== SKP1, S-phase kinase-associated protein 1 in Felis catus ==

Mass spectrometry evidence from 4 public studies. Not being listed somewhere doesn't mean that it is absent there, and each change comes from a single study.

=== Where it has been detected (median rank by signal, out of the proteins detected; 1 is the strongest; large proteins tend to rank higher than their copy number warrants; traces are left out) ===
  oocytes  no. 350 of 3200 (1 study)
  brain  no. 360 of 1300 (1 study)
  renal cortex  no. 790 of 2600 (1 study)
  renal medulla  no. 1100 of 2400 (1 study)
  blood serum  no. 1100 of 1600 (1 study)